Title: CHLRE_02g077100v5 Glutamate--cysteine ligase in Chlamydomonas reinhardtii

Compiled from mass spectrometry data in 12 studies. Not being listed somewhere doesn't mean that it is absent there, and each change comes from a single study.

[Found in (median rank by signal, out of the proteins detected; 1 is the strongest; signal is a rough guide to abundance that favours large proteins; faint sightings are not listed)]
cultured cells | no. 850 of 2600 (11 studies, middle half 760 to 1200)

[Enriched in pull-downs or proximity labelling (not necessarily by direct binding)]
anti-HA pull-downs of plastid ribosomes (uL5c-HA) from Chlamydomonas reinhardtii CC-1690 cells vs anti-HA pull-downs from Chlamydomonas reinhardtii CC-1690 cells without HA-tagged protein; uL5c-HA pull-down vs untagged control, both at 25 °C: quantified only in L5-HA 25C (n=3)
anti-HA pull-downs of plastid ribosomes (uL5c-HA) from Chlamydomonas reinhardtii CC-1690 cells vs anti-HA pull-downs from Chlamydomonas reinhardtii CC-1690 cells without HA-tagged protein; uL5c-HA pull-down vs untagged control, both after 15 min at 40 °C: quantified only in L5-HA 15 min heat (n=3)